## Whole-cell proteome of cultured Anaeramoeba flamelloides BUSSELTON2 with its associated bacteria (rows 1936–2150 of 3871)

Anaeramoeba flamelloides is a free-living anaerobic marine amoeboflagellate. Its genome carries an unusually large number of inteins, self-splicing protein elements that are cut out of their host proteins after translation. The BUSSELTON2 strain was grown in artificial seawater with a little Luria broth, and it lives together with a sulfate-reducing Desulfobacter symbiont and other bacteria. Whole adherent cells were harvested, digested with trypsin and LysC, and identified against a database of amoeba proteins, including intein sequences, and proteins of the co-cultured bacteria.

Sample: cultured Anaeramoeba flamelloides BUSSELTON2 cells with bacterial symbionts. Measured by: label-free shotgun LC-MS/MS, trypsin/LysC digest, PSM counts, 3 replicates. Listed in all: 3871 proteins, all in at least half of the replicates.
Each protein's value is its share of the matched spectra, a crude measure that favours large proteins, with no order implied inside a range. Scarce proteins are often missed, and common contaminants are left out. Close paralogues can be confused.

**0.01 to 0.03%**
  M0812_00106 (Ada2a-containing complex component 3 isoform d)
  M0812_00109 (60S ribosomal protein L28)
  M0812_00264 (Serine/threonine-protein kinase receptor)
  M0812_00285 (Protein phosphatase 3 regulatory subunit b alpha isoform type)
  M0812_00508 (Actin-5c-related)
  M0812_00673 (Nicalin)
  M0812_00690 (60S ribosomal protein L24)
  M0812_01302 (Dd-gdca protein)
  M0812_02407 (B box-type domain-containing protein)
  M0812_02561 (26s proteasome non-atpase regulatory subunit)
  M0812_02627 (Regulator of chromosome condensation)
  M0812_02747 (Niemann pick type c2 protein npc2-related)
  M0812_02843 (Dd-gdca protein)
  M0812_03720 (Phosphatidate cytidylyltransferase)
  M0812_03833 (Saposin B-type domain-containing protein)
  M0812_03939 (RuvB-like helicase)
  M0812_03957 (Uncharacterized protein)
  M0812_04626 (Translocon-associated protein subunit alpha)
  M0812_05142 (Lysozyme-like protein)
  M0812_05652 (Regulator of chromosome condensation)
  M0812_05673 (Transmembrane protein induced by tumor necrosis factor alpha)
  M0812_06361 (Ef-hand protein)
  M0812_06978 (Import receptor subunit tom22)
  M0812_07203 (Anthrax toxin receptor)
  M0812_07908 (Microtubule-associated protein)
  M0812_08149 (Protein phosphatase 2 (Formerly 2a) regulatory subunit a beta isoform-related)
  M0812_08407 (Uncharacterized protein)
  M0812_08833 (Thioredoxin-like protein)
  M0812_09424 (Esterase estd)
  M0812_09544 (Ab hydrolase superfamily protein c4a8.06c)
  M0812_09547 (Patterned expression site)
  M0812_09691 (Protein disulfide-isomerase a6)
  M0812_09741 (Zinc-type alcohol dehydrogenase-like protein c16a3.02c)
  M0812_09761 (Eukaryotic translation initiation factor 3 theta subunit)
  M0812_09903 (Thymus-specific serine protease)
  M0812_09908 (Cell wall adhesin eap1)
  M0812_10034 (Arpin)
  M0812_10152 (High mobility group protein dsp1)
  M0812_10319 (F5/8 type c domain containing protein)
  M0812_10342 (Translocon-associated protein subunit alpha)
  M0812_10574 (F5/8 type c domain containing protein)
  M0812_10942 (BTB domain-containing protein)
  M0812_10952 (Uncharacterized protein)
  M0812_10994 (60S ribosomal protein L28)
  M0812_11003 (Ab hydrolase superfamily protein c4a8.06c)
  M0812_11075 (Regulator of g protein signaling)
  M0812_11151 (Transcription elongation factor a)
  M0812_11253 (C2 domain-containing protein)
  M0812_11345 (Coatomer subunit beta)
  M0812_11401 (Uncharacterized protein)
  M0812_11479 (Guanine nucleotide-binding protein g(O) subunit alpha)
  M0812_12375 (Uncharacterized protein)
  M0812_12479 (Sel1-repeat-containing protein ybeq)
  M0812_12519 (Translocon-associated protein)
  M0812_13298 (40S ribosomal protein S25)
  M0812_13396 (Lon protease homolog)
  M0812_13416 (Prefoldin subunit)
  M0812_13447 (Uncharacterized protein)
  M0812_13640 (60S ribosomal protein L6)
  M0812_13684 (Uncharacterized protein)
  M0812_13931 (Adenylate kinase)
  M0812_14309 (Actin-5c-related)
  M0812_14402 (Arb2 domain-containing protein)
  M0812_14712 (Ras-related protein rab-5c)
  M0812_14990 (Ankyrin repeat-containing protein)
  M0812_15967 (Ras-like protein)
  M0812_16138 (Lim domain-containing protein plim2b)
  M0812_16217 (Aminohydrolase ssna-related)
  M0812_16548 (Nad(P)h-dependent fmn-containing oxidoreductase ywqn-related)
  M0812_16782 (Activator of Hsp90 ATPase AHSA1-like N-terminal domain-containing protein)
  M0812_16879 (Hsp70 family protein)
  M0812_17135 (Uncharacterized protein)
  M0812_17275 (Ferredoxin-type protein naph)
  M0812_17366 (Spry domain containing socs box protein)
  M0812_17420 (Protease s28 pro-x carboxypeptidase-related)
  M0812_17569 (Nucleolar gtp-binding protein)
  M0812_17616 (Import receptor subunit tom40)
  M0812_17981 (Prefoldin subunit)
  M0812_18166 (fumarate hydratase)
  M0812_18184 (ER membrane protein complex subunit 1)
  M0812_18415 (60S ribosomal protein L6)
  M0812_18797 (Guanine nucleotide-binding protein g(O) subunit alpha)
  M0812_18989 (Choline transporter-like protein)
  M0812_19013 (60S ribosomal protein L6)
  M0812_19228 (Uncharacterized protein)
  M0812_19836 (Disease resistance R13L4/SHOC-2-like LRR domain-containing protein)
  M0812_19961 (Signal recognition particle subunit SRP72)
  M0812_20363 (Prefoldin subunit 4)
  M0812_21721 (Sorting and assembly machinery component 50)
  M0812_21974 (Ras-like protein)
  M0812_22612 (Sec23/Sec24 trunk domain-containing protein)
  M0812_22636 (Calnexin 14d-related)
  M0812_22650 (SnoaL-like domain-containing protein)
  M0812_22741 (Cytoplasmic fmr1-interacting protein-related)
  M0812_23059 (BTB domain-containing protein)
  M0812_23514 (Gtpase crac1b)
  M0812_23818 (Presequence protease)
  M0812_24076 (Ketohexokinase)
  M0812_24109 (Nucleoside diphosphate kinase)
  M0812_24425 (Nad(P)h-dependent fmn-containing oxidoreductase ywqn-related)
  M0812_24583 (Probable ATP-dependent 6-phosphofructokinase)
  M0812_24734 (Adp-dependent glucokinase)
  M0812_25178 (Td and poz domain-containing protein 1-related)
  M0812_25214 (aspartyl aminopeptidase)
  M0812_25374 (Frataxin)
  M0812_25703 (Btk-binding protein-related)
  M0812_26023 (Vesicle-associated membrane protein)
  M0812_26200 (Ribonuclease p protein subunit p14)
  M0812_26560 (Signal recognition particle subunit SRP72)
  M0812_26608 (Prefoldin subunit 4)
  M0812_26841 (Cell number regulator)
  M0812_26914 (Uncharacterized protein)
  M0812_27265 (Phospholipid-transporting ATPase)
  M0812_27422 (High mobility group protein dsp1)
  M0812_27493 (Patterned expression site)
  M0812_27770 (Telomere repeat-binding factor 2-interacting protein)
  M0812_28189 (Serine/threonine-protein kinase receptor)
  M0812_28612 (Uncharacterized protein)
  M0812_28804 (Sorting and assembly machinery component 50)
  M0812_29177 (Uncharacterized protein)
  M0812_29348 (Coatomer subunit beta)
  M0812_29635 (Coiled-coil domain-containing protein)
  M0812_29727 (Uncharacterized protein)
  M0812_30343 (Sorting and assembly machinery component 50)
  WDP83808.1 (MAG: L-glutamate gamma-semialdehyde dehydrogenase) from Desulfobacter sp.
  WDP84134.1 (MAG: outer membrane protein assembly factor BamD) from Desulfobacter sp.
  WDP84219.1 (MAG: DNA polymerase III subunit beta) from Desulfobacter sp.
  WDP84539.1 (MAG: DNA-binding protein) from Desulfobacter sp.
  WDP85029.1 (MAG: YkgJ family cysteine cluster protein) from Desulfobacter sp.
  WDP85247.1 (MAG: 3-hydroxyacyl-ACP dehydratase) from Desulfobacter sp.
  WDP85464.1 (MAG: acetate--CoA ligase family protein) from Desulfobacter sp.
  WDP85531.1 (MAG: DegT/DnrJ/EryC1/StrS family aminotransferase) from Desulfobacter sp.
  WDP85570.1 (MAG: iron-containing alcohol dehydrogenase) from Desulfobacter sp.
  WDP85707.1 (MAG: hydrogenase nickel incorporation protein HypB) from Desulfobacter sp.
  WDP85709.1 (MAG: 50S ribosomal protein L32) from Desulfobacter sp.
  WDP85712.1 (MAG: serine hydroxymethyltransferase) from Desulfobacter sp.
  WDP85761.1 (MAG: phasin family protein) from Desulfobacter sp.
  WDP86077.1 (MAG: methylenetetrahydrofolate reductase) from Desulfobacter sp.
  WDP86129.1 (MAG: nucleotide-binding protein) from Desulfobacter sp.
  WDP86629.1 (MAG: heme b synthase) from Desulfobacter sp.
  WDP86829.1 (MAG: adenosylhomocysteinase) from Desulfobacter sp.
  WDP86859.1 (MAG: phosphoribosylformylglycinamidine synthase) from Desulfobacter sp.
  WDP86864.1 (MAG: ribosome recycling factor) from Desulfobacter sp.
  WDP87088.1 (MAG: hydrogenase iron-sulfur subunit) from Desulfobacter sp.
  WDP87125.1 (MAG: glutamine--tRNA ligase/YqeY domain fusion protein) from Desulfobacter sp.
  WDP87181.1 (MAG: 30S ribosomal protein S17) from Desulfobacter sp.
  WDP87182.1 (MAG: 50S ribosomal protein L16) from Desulfobacter sp.
  WDP87316.1 (MAG: ATP phosphoribosyltransferase) from Desulfobacter sp.
  WDP87383.1 (MAG: NifB/NifX family molybdenum-iron cluster-binding protein) from Desulfobacter sp.
  WDP87742.1 (MAG: hypothetical protein HUN05_23550) from Desulfobacter sp.
  WDP87934.1 (MAG: 50S ribosomal protein L20) from Desulfobacter sp.
  WDP88126.1 (MAG: hydrogenase iron-sulfur subunit) from Desulfobacter sp.

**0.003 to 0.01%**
  M0812_01590 (Phospholipase a2-activating protein) from Anaeramoeba flamelloides
  M0812_02793 (Gtp-binding protein rho5) from Anaeramoeba flamelloides
  M0812_04016 (Small nuclear ribonucleoprotein G) from Anaeramoeba flamelloides
  M0812_04762 (Vasodilator-stimulated phosphoprotein) from Anaeramoeba flamelloides
  M0812_04875 (26s proteasome non-atpase regulatory subunit) from Anaeramoeba flamelloides
  M0812_05032 (Poly(U)-binding-splicing factor puf60-b-related) from Anaeramoeba flamelloides
  M0812_05266 (G1 to s phase transition) from Anaeramoeba flamelloides
  M0812_07111 (Diphosphomevalonate decarboxylase) from Anaeramoeba flamelloides
  M0812_07611 (CBS domain-containing protein) from Anaeramoeba flamelloides
  M0812_08121 (Eukaryotic translation initiation factor eif1) from Anaeramoeba flamelloides
  M0812_08426 (Gamma-soluble NSF attachment protein) from Anaeramoeba flamelloides
  M0812_09170 (Ras guanine nucleotide exchange factor a) from Anaeramoeba flamelloides
  M0812_09884 (60S ribosomal protein L28) from Anaeramoeba flamelloides
  M0812_09997 (Uncharacterized protein) from Anaeramoeba flamelloides
  M0812_10784 (type I protein arginine methyltransferase) from Anaeramoeba flamelloides
  M0812_10973 (Lon protease homolog) from Anaeramoeba flamelloides
  M0812_11449 (DUF302 domain-containing protein) from Anaeramoeba flamelloides
  M0812_11901 (Synaptobrevin) from Anaeramoeba flamelloides
  M0812_13533 (Coiled-coil domain-containing protein) from Anaeramoeba flamelloides
  M0812_13620 (Galactose oxidase) from Anaeramoeba flamelloides
  M0812_14298 (Uncharacterized protein) from Anaeramoeba flamelloides
  M0812_14514 (Choline transporter-like protein) from Anaeramoeba flamelloides
  M0812_15056 (H/ACA ribonucleoprotein complex subunit 2) from Anaeramoeba flamelloides
  M0812_15676 (Import receptor subunit tom22) from Anaeramoeba flamelloides
  M0812_15720 (Transmembrane protein induced by tumor necrosis factor alpha) from Anaeramoeba flamelloides
  M0812_16112 (3'-phosphate/5'-hydroxy nucleic acid ligase) from Anaeramoeba flamelloides
  M0812_16337 (Uncharacterized protein) from Anaeramoeba flamelloides
  M0812_16385 (Cytoplasmic fmr1-interacting protein-related) from Anaeramoeba flamelloides
  M0812_16454 (Eukaryotic translation initiation factor 3 subunit m) from Anaeramoeba flamelloides
  M0812_16516 (mRNA turnover protein 4) from Anaeramoeba flamelloides
  M0812_17692 (DNA sliding clamp PCNA) from Anaeramoeba flamelloides
  M0812_18756 (C2 domain-containing protein) from Anaeramoeba flamelloides
  M0812_18794 (Uncharacterized protein) from Anaeramoeba flamelloides
  M0812_18915 (ubiquitinyl hydrolase 1) from Anaeramoeba flamelloides
  M0812_19354 (E3 ubiquitin-protein ligase rbx1) from Anaeramoeba flamelloides
  M0812_19746 (Import receptor subunit tom40) from Anaeramoeba flamelloides
  M0812_20688 (NADH dehydrogenase ubiquinone flavoprotein 2) from Anaeramoeba flamelloides
  M0812_20747 (Nad(P)h-dependent fmn-containing oxidoreductase ywqn-related) from Anaeramoeba flamelloides
  M0812_21320 (Uncharacterized protein) from Anaeramoeba flamelloides
  M0812_21338 (Histone H2A) from Anaeramoeba flamelloides
  M0812_21416 (Muscle-specific protein) from Anaeramoeba flamelloides
  M0812_21748 (Profilin) from Anaeramoeba flamelloides
  M0812_22007 (Chromatin structure-remodeling complex protein syd) from Anaeramoeba flamelloides
  M0812_24640 (Autotransporter domain-containing protein) from Anaeramoeba flamelloides
  M0812_24762 (H/ACA ribonucleoprotein complex subunit 2) from Anaeramoeba flamelloides
  M0812_25199 (Apoptotic chromatin condensation inducer in the nucleus) from Anaeramoeba flamelloides
  M0812_27324 (Chup1-like protein) from Anaeramoeba flamelloides
  M0812_27452 (Tip120) from Anaeramoeba flamelloides
  M0812_30385 (Remodeling and spacing factor) from Anaeramoeba flamelloides
  WDP83842.1 (MAG: fumarate reductase cytochrome b subunit) from Desulfobacter sp.
  WDP84210.1 (MAG: flavodoxin family protein) from Desulfobacter sp.
  WDP84448.1 (MAG: YhdH/YhfP family quinone oxidoreductase) from Desulfobacter sp.
  WDP84791.1 (MAG: TraR/DksA C4-type zinc finger protein) from Desulfobacter sp.
  WDP85084.1 (MAG: serine--tRNA ligase) from Desulfobacter sp.
  WDP85530.1 (MAG: iron-containing alcohol dehydrogenase) from Desulfobacter sp.
  WDP85686.1 (MAG: sulfate reduction electron transfer complex DsrMKJOP subunit DsrM) from Desulfobacter sp.
  WDP86029.1 (MAG: 4Fe-4S dicluster domain-containing protein) from Desulfobacter sp.
  WDP86074.1 (MAG: methylenetetrahydrofolate reductase C-terminal domain-containing protein) from Desulfobacter sp.
  WDP86101.1 (MAG: alanine--tRNA ligase) from Desulfobacter sp.
  WDP86345.1 (MAG: phosphoribosylaminoimidazolesuccinocarboxamide synthase) from Desulfobacter sp.
  WDP86372.1 (MAG: hypothetical protein HUN05_15580) from Desulfobacter sp.
  WDP87803.1 (MAG: YedE-related selenium metabolism membrane protein) from Desulfobacter sp.
  WDP87869.1 (MAG: thiamine ABC transporter substrate-binding protein) from Desulfobacter sp.